**Nucleoside diphosphate kinase (ndk) in Pseudomonas putida**

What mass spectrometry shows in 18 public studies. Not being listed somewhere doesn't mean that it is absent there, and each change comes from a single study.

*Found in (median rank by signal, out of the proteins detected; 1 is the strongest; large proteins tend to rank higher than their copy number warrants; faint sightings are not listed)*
- cultured cells: rank 94 of 2000 (17 studies, middle half 70 to 110)

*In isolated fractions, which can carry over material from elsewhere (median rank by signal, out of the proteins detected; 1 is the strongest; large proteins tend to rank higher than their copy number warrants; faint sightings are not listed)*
- cultured cells, culture medium: rank 72 of 470 (1 study)
- cultured cells, membranes: rank 190 of 2400 (1 study)

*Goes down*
- 50 uM PQQ vs DMSO, start-phase culture [Pseudomonas putida KT2440 cells]: 2.1-fold (n=4)